Title: LOC106581278 – Serpin H1-like in Salmo salar [A0A1S3NTG6]

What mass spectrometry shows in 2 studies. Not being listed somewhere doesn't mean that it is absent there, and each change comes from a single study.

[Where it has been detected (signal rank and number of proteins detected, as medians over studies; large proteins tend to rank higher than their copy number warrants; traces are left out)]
• skin mucus; #460 of 860 (1 study)
• pituitary gland; #2800 of 9400 (1 study)
• telencephalon; #4900 of 9700 (1 study)
• cerebellum; #6400 of 9300 (1 study)

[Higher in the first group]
• hypothalamus of post-smolt Atlantic salmon | 18 °C vs 14 °C water temperature | 8.6× (n=6)